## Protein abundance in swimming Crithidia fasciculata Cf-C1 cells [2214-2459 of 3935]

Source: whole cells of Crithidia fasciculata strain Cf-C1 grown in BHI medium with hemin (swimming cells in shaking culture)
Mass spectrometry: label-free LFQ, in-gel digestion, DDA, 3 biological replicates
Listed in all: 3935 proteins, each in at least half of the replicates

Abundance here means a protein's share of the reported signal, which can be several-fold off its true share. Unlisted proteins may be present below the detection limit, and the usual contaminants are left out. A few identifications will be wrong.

symbol	protein_name	share (ppm)	seen_in
CFAC1_290012000	hypothetical protein, conserved	21	3/3
CFAC1_220016800	Prefoldin subunit, putative	21	2/3
CFAC1_110014200	WD domain, G-beta repeat, putative	21	3/3
CFAC1_290059300	Nucleoside diphosphate kinase, putative	21	3/3
CFAC1_260011400	hypothetical protein, conserved	21	3/3
CFAC1_050005900	hypothetical protein, conserved	21	3/3
CFAC1_200019200	COPII coat assembly protein sec16, putative	21	3/3
CFAC1_050016800	Uncharacterised protein family (UPF0160), putative	21	2/3
CFAC1_300081200	DnaJ domain containing protein, putative	21	3/3
CFAC1_300076400	hypothetical protein, conserved	21	3/3
CFAC1_260057900	serine/threonine phosphatase, putative	21	3/3
CFAC1_220011600	WD domain, G-beta repeat/Utp13 specific WD40 associated domain containing protein, putative	21	3/3
CFAC1_280008900	Zinc carboxypeptidase, putative	21	3/3
CFAC1_110028300	mitochondrial pyruvate carrier protein 2, putative	21	3/3
CFAC1_280068800	disgorgin, putative	21	3/3
CFAC1_260035200	ama1 protein, putative	21	3/3
CFAC1_140012300	serine carboxypeptidase (CBP1), putative	21	3/3
CFAC1_140014700	serine/threonine kinase-like protein, putative	21	3/3
CFAC1_180027800	hypothetical protein, conserved	21	3/3
CFAC1_270060100	serine/threonine protein phosphatase pp1(5.9), putative	21	3/3
CFAC1_300024700	amastin-like protein	21	3/3
CFAC1_200017700	hypothetical protein, conserved	21	3/3
CFAC1_220045700	hypothetical protein, conserved	21	3/3
CFAC1_080019400	ubiquitin-conjugating enzyme E2, putative	21	3/3
CFAC1_230050700	VIT family, putative	21	3/3
CFAC1_010010300	Eukaryotic protein of unknown function (DUF866), putative	21	3/3
CFAC1_270059400	hypothetical protein, conserved	21	3/3
CFAC1_190010300	Kinesin motor domain/MORN repeat, putative	21	3/3
CFAC1_120009100	protein tyrosine phosphatase-likie protein	21	3/3
CFAC1_160019900	hypothetical protein, conserved	21	3/3
CFAC1_170015700	hypothetical protein, conserved	21	3/3
CFAC1_300048500	Endoplasmic Reticulum-Golgi Intermediate Compartment (ERGIC)/Endoplasmic reticulum vesicle transporter, putative	21	3/3
CFAC1_290065600	Ankyrin repeats (3 copies), putative	21	3/3
CFAC1_110011900	hypothetical protein, conserved	21	3/3
CFAC1_250053400	fatty-acid desaturase, putative	21	3/3
CFAC1_210045200	hypothetical protein	21	3/3
CFAC1_300106200	HECT-domain (ubiquitin-transferase), putative	21	3/3
CFAC1_280007000	hypothetical protein, conserved	20	3/3
CFAC1_190043700	ATP binding protein-like protein	20	3/3
CFAC1_110024700	NLI interacting factor-like phosphatase, putative	20	3/3
CFAC1_080011400	3-hydroxyacyl-ACP dehydratase, putative	20	3/3
CFAC1_300090000	Chromosome passenger complex (CPC) protein INCENP N terminal, putative	20	3/3
CFAC1_280080000	elks delta-like protein	20	3/3
CFAC1_280074300	ubiquitin fusion degradation protein, putative	20	3/3
CFAC1_300071900	hypothetical protein, conserved	20	3/3
CFAC1_210031800	ribosomal protein L11, putative	20	3/3
CFAC1_020009900	hypothetical protein, conserved	20	3/3
CFAC1_210015000	Ribosome 60S biogenesis N-terminal, putative	20	3/3
CFAC1_270051900	hypothetical protein, conserved	20	3/3
CFAC1_280064600	Peptidase family M20/M25/M40/Peptidase dimerisation domain containing protein, putative	20	3/3
CFAC1_300105000	hypothetical protein, conserved	20	3/3
CFAC1_220042300	hypothetical protein, conserved	20	3/3
CFAC1_290046000	d-isomer specific 2-hydroxyacid dehydrogenase- like protein	20	3/3
CFAC1_020007000	NUDIX hydrolase dihydroneopterin triphosphate pyrophosphohydrolase/hydrolase, putative	20	3/3
CFAC1_150020700	SnoaL-like domain containing protein, putative	20	3/3
CFAC1_210019100	hypothetical protein, conserved	20	2/3
CFAC1_270068800	hypothetical protein, conserved	20	3/3
CFAC1_290012700	Qc-SNARE protein, putative	20	3/3
CFAC1_220038400	hypothetical protein, conserved	20	3/3
CFAC1_140020500	Multisite-specific tRNA:(cytosine-C(5))-methyltransferase, putative	20	3/3
CFAC1_300064300	ATP11 protein, putative	20	3/3
CFAC1_250049300	WD domain, G-beta repeat/PFU (PLAA family ubiquitin binding), putative	20	3/3
CFAC1_300023500	haloacid dehalogenase-like hydrolase, putative	20	3/3
CFAC1_020013900	sre-2/carboxylate carrier-like protein	20	3/3
CFAC1_290044500	PTP1-interacting protein, 39 kDa, putative	20	3/3
CFAC1_080007300	Sec7 domain containing protein, putative	20	3/3
CFAC1_030005800	hypothetical protein, conserved	20	3/3
CFAC1_030006600	DNA topoisomerase type IB small subunit	20	3/3
CFAC1_090020300	hypothetical protein, conserved	20	3/3
CFAC1_280007400	WD domain, G-beta repeat, putative	20	3/3
CFAC1_220030400	SURF1 family, putative	20	3/3
CFAC1_220019500	frataxin-like protein	20	3/3
CFAC1_190042800	outer dynein arm docking complex, putative	20	3/3
CFAC1_080006300	acetylornithine deacetylase (ArgE), putative	20	3/3
CFAC1_290069900	expression site-associated protein 5 (ESAG5), putative	20	3/3
CFAC1_180007100	phosphoglycerate kinase B, cytosolic	20	3/3
CFAC1_280078100	CG1104 protein-like protein	20	3/3
CFAC1_240013600	guide RNA associated protein, GAP2, putative	20	3/3
CFAC1_260010800	Vacuolar protein sorting-associated protein 35, putative	19	3/3
CFAC1_060007000	acetyltransferase, putative	19	3/3
CFAC1_290054600	Guanine nucleotide exchange factor in Golgi transport N-terminal/Sec7 domain/Domain of unknown function (DUF1981), putat	19	3/3
CFAC1_120017800	Methyltransferase domain containing protein, putative	19	2/3
CFAC1_200009900	WD domain, G-beta repeat, putative	19	3/3
CFAC1_080020100	Radial spokehead-like protein, putative	19	3/3
CFAC1_140024600	NADH-ubiquinone oxidoreductase complex I subunit, putative	19	3/3
CFAC1_170022700	SPFH domain / Band 7 family, putative	19	3/3
CFAC1_120014800	apurinic/apyrimidinic endonuclease-redox protein	19	3/3
CFAC1_290035700	ATP-binding cassette protein subfamily C, member 8, putative	19	3/3
CFAC1_280036500	hypothetical protein, conserved	19	3/3
CFAC1_180024600	hypothetical protein, conserved	19	3/3
CFAC1_280034100	hypothetical protein, conserved	19	3/3
CFAC1_230040000	vesicular-fusion ATPase-like protein, putative	19	3/3
CFAC1_300092700	elongation factor 1-alpha, putative	19	3/3
CFAC1_300091800	Tetratricopeptide repeat, putative	19	3/3
CFAC1_250008900	dolicholphosphate-mannose synthase	19	3/3
CFAC1_290060700	lipophosphoglycan biosynthetic protein (lpg2)	19	3/3
CFAC1_030016000	hypothetical protein, conserved	19	3/3
CFAC1_240017100	WD domain, G-beta repeat, putative	19	3/3
CFAC1_200006600	ATP-dependent DEAD/H RNA helicase, putative	19	3/3
CFAC1_200019800	hypothetical protein, conserved	19	3/3
CFAC1_220043300	hypothetical protein, conserved	19	3/3
CFAC1_040020000	hypothetical protein, conserved	19	3/3
CFAC1_040020600	flagellar protofilament ribbon protein-like protein	19	3/3
CFAC1_290012500	Thioredoxin, putative	19	3/3
CFAC1_200019900	hypothetical protein, conserved	19	3/3
CFAC1_210008300	hypothetical protein	19	3/3
CFAC1_280013000	hypothetical protein, conserved	19	3/3
CFAC1_230020700	hypothetical protein, conserved	19	3/3
CFAC1_280015600	hypothetical protein, conserved	19	3/3
CFAC1_170009200	hypothetical protein, conserved	19	3/3
CFAC1_170009700	unspecified product	19	3/3
CFAC1_290056200	Vps52 / Sac2 family, putative	19	3/3
CFAC1_290047600	hypothetical protein, conserved	19	3/3
CFAC1_280057200	protein kinase ck2 regulatory subunit, putative	19	3/3
CFAC1_250034200	mitochondrial RNA binding complex 1 subunit, putative	19	3/3
CFAC1_050007400	cyclophilin 12, putative	19	3/3
CFAC1_240040000	unspecified product	19	3/3
CFAC1_180030700	nuclear transport factor 2 protein(NFT2), putative	19	3/3
CFAC1_030018300	hypothetical protein, conserved	19	3/3
CFAC1_140017000	Periodic tryptophan protein 2 homolog, putative	19	3/3
CFAC1_070018700	unspecified product	19	3/3
CFAC1_290045000	OsmC-like protein, putative	19	3/3
CFAC1_280070200	hypothetical protein, conserved	19	3/3
CFAC1_260032300	small nuclear ribonucleoprotein polypeptide e, putative	19	3/3
CFAC1_230039800	Emopamil binding protein, putative	19	3/3
CFAC1_230012000	elongation factor 2-like protein	19	3/3
CFAC1_280031900	bromodomain factor 2 protein, putative	19	3/3
CFAC1_220022200	NPL4 family, putative	19	3/3
CFAC1_240015600	hypothetical protein, conserved	19	3/3
CFAC1_280068500	hypothetical protein, conserved	19	3/3
CFAC1_280028900	acetyltransferase-like protein	19	2/3
CFAC1_050027000	hypothetical protein, conserved	19	3/3
CFAC1_240037100	selT/selW/selH selenoprotein domain containing protein, putative	19	3/3
CFAC1_230050000	hypothetical protein, conserved	19	3/3
CFAC1_240018900	adaptor complex AP-1 medium subunit, putative	19	3/3
CFAC1_010006600	DNA ligase I, ATP-dependent (dnl1), putative	18	3/3
CFAC1_190030000	rab11B GTPase, putative	18	3/3
CFAC1_190028000	NAD+ synthase, putative	18	3/3
CFAC1_250032600	unspecified product	18	3/3
CFAC1_200023300	unspecified product	18	3/3
CFAC1_260023700	N-acetyltransferase B complex (NatB) non catalytic subunit, putative	18	3/3
CFAC1_090022600	otubain cysteine peptidase, Clan CA, family C65, putative	18	3/3
CFAC1_140013800	RNA binding protein, putative	18	3/3
CFAC1_280024200	Putative RNA-binding Domain in PseudoUridine synthase and Archaeosine transglycosylase, putative	18	3/3
CFAC1_140006700	3-beta hydroxysteroid dehydrogenase/isomerase family, putative	18	3/3
CFAC1_190007400	Armadillo/beta-catenin-like repeat, putative	18	3/3
CFAC1_300031500	Double-stranded DNA-binding domain containing protein, putative	18	3/3
CFAC1_100019700	hypothetical protein, conserved	18	3/3
CFAC1_250044500	hypothetical protein, conserved	18	3/3
CFAC1_280071100	glucose transporter 3	18	3/3
CFAC1_060014900	hypothetical protein, conserved	18	3/3
CFAC1_080017900	N-acetylglucosamine-phosphate mutase, putative	18	3/3
CFAC1_240027100	hypothetical protein, conserved	18	3/3
CFAC1_220033600	Protein of unknown function (DUF1014), putative	18	3/3
CFAC1_220008900	cleavage and polyadenylation specificity factor, putative	18	3/3
CFAC1_230014900	cytochrome c oxidase assembly protein, putative	18	3/3
CFAC1_090017100	hypothetical protein, conserved	18	3/3
CFAC1_250016600	SNF1-related protein kinases, putative	18	3/3
CFAC1_300101100	hypothetical protein	18	3/3
CFAC1_260061300	Zinc finger CCCH domain-containing protein	18	3/3
CFAC1_220033900	Uncharacterized ACR, COG1678, putative	18	3/3
CFAC1_050005300	Endonuclease/Exonuclease/phosphatase family, putative	18	3/3
CFAC1_270022300	AT hook motif containing protein, putative	18	3/3
CFAC1_300010400	DIS3-like exonuclease, putative	18	3/3
CFAC1_280049600	asparaginase-like protein	18	3/3
CFAC1_300015600	hypothetical protein, conserved	18	3/3
CFAC1_290053400	Sec7 domain containing protein, putative	18	3/3
CFAC1_120017900	hypothetical protein, conserved	18	3/3
CFAC1_110012400	Pyridine nucleotide-disulphide oxidoreductase, putative	18	3/3
CFAC1_220010100	RNA-binding protein, putative	18	3/3
CFAC1_090012600	Acyl CoA binding protein, putative	18	3/3
CFAC1_230040500	hypothetical protein, conserved	18	2/3
CFAC1_300061800	cyclophilin 14, putative	18	3/3
CFAC1_270023000	RNA recognition motif. (a.k.a. RRM, RBD, or RNP domain), putative	17	3/3
CFAC1_280040600	nudix hydrolase-like protein	17	3/3
CFAC1_300075800	ankyrin repeat protein, putative	17	3/3
CFAC1_220015500	DNA repair protein, putative	17	3/3
CFAC1_160020600	TLC domain containing protein, putative	17	3/3
CFAC1_190036900	aquaporin-like protein	17	3/3
CFAC1_290021900	hypothetical protein, conserved	17	3/3
CFAC1_230046900	radial spoke protein 3, putative	17	3/3
CFAC1_150025900	coronin, putative	17	3/3
CFAC1_270009100	2OG-Fe(II) oxygenase superfamily, putative	17	3/3
CFAC1_050010800	long-chain-fatty-acid-CoA ligase, putative	17	3/3
CFAC1_270012300	DnaJ domain/X-domain of DnaJ-containing, putative	17	3/3
CFAC1_220044100	EF hand-like protein	17	3/3
CFAC1_130023800	Vitamin B6 photo-protection and homoeostasis, putative	17	3/3
CFAC1_200020300	RNA-binding protein, putative	17	3/3
CFAC1_190032400	Ras-related protein Rab2, putative	17	3/3
CFAC1_220035000	palmitoyl acyltransferase 6, putative	17	3/3
CFAC1_020021500	NADH-ubiquinone oxidoreductase, mitochondrial, putative	17	3/3
CFAC1_050012600	HSP70-like protein	17	3/3
CFAC1_240041600	protein phosphatase 2A regulatory subunit, putative	17	3/3
CFAC1_260022900	Ribosome recycling factor, putative	17	3/3
CFAC1_290051300	Glycosyl hydrolase family 65 central catalytic domain/Glycosyl hydrolase family 65, C-terminal domain containing protein	17	3/3
CFAC1_160027600	unspecified product	17	3/3
CFAC1_110009800	unspecified product	17	3/3
CFAC1_050026400	cytochrome b5-like protein (pseudogene)	17	3/3
CFAC1_140009100	Ring finger domain containing protein, putative	17	2/3
CFAC1_190023000	RNA polymerase-like protein, putative	17	3/3
CFAC1_140020300	cAMP phosphodiesterase A, putative	17	3/3
CFAC1_230030300	UDP-N-acetylglucosamine pyrophosphorylase, putative	17	3/3
CFAC1_280039400	Protein of unknown function (DUF2009), putative	17	3/3
CFAC1_210042200	hypothetical protein, conserved	17	3/3
CFAC1_300029100	NOL1/NOP2/sun family, putative	17	3/3
CFAC1_140024300	WD domain, G-beta repeat, putative	17	3/3
CFAC1_260024000	unspecified product	17	2/3
CFAC1_270024900	NAD binding domain of 6-phosphogluconate dehydrogenase/NAD-binding of NADP-dependent 3-hydroxyisobutyrate dehydrogenase,	17	3/3
CFAC1_200012700	hypothetical protein, conserved	17	3/3
CFAC1_300011100	hypothetical protein, conserved	17	3/3
CFAC1_250011400	hypothetical protein, conserved	17	3/3
CFAC1_250038000	C-4 sterol methyl oxidase, putative	17	3/3
CFAC1_280066200	hypothetical protein, conserved	17	3/3
CFAC1_280047200	WD domain, G-beta repeat/Utp21 specific WD40 associated putative domain containing protein, putative	17	3/3
CFAC1_280078900	EVE domain containing protein, putative	17	3/3
CFAC1_020015400	Mitochondrial glycoprotein, putative	17	3/3
CFAC1_050016400	kinetoplast-associated protein-like protein	17	3/3
CFAC1_100026900	3,2-trans-enoyl-CoA isomerase, mitochondrial precursor-like protein	17	3/3
CFAC1_200013200	mitochondrial DNA polymerase beta-PAK, putative	17	3/3
CFAC1_290050000	transcriptional regulator, Sir2 family protein, nicotinic acid mononucleotide 5,6-dimethylbenzimidazole (cobb) protein	17	3/3
CFAC1_300097800	chaperone protein DNAj, putative	17	3/3
CFAC1_300036600	unspecified product	17	3/3
CFAC1_230015800	hypothetical protein, conserved	17	3/3
CFAC1_240043500	tryparedoxin peroxidase	17	3/3
CFAC1_160019400	EB1-like C-terminal motif containing protein, putative	17	3/3
CFAC1_240032100	hypothetical protein	17	3/3
CFAC1_240035100	hypothetical protein, conserved	17	3/3
CFAC1_170012700	hypothetical protein, conserved	17	3/3
CFAC1_160008500	Ankyrin repeats (3 copies)/Zinc finger, C3HC4 type (RING finger) containing protein, putative	16	2/3
CFAC1_280076200	hypothetical protein, conserved	16	3/3
CFAC1_140017700	rab7 GTP binding protein, putative	16	3/3
CFAC1_280044900	Qb-SNARE protein, putative	16	3/3
CFAC1_130021400	RF-1 domain containing protein, putative	16	3/3
CFAC1_180022400	hypothetical protein, conserved	16	3/3
CFAC1_280075000	similarity to endo-1-like protein	16	3/3
CFAC1_300078400	RNA polymerase-associated protein LEO1, putative	16	3/3
CFAC1_190013400	ubiquitin carrier protein 4, putative	16	2/3
CFAC1_300089000	30S Ribosomal protein S17-like protein	16	3/3
CFAC1_020016700	CPSF A subunit region containing protein, putative	16	3/3
CFAC1_180025200	C2 domain/Ankyrin repeats (3 copies), putative	16	3/3
CFAC1_150021400	beta-fructosidase-like protein	16	3/3
CFAC1_220019100	dehydrogenase-like protein	16	3/3
CFAC1_270018400	c2 domain protein, putative	16	3/3
CFAC1_300074800	hypothetical protein, conserved	16	3/3
CFAC1_300074700	cytochrome P450 reductase, putative	16	3/3
CFAC1_290027800	DnaJ domain containing protein, putative	16	3/3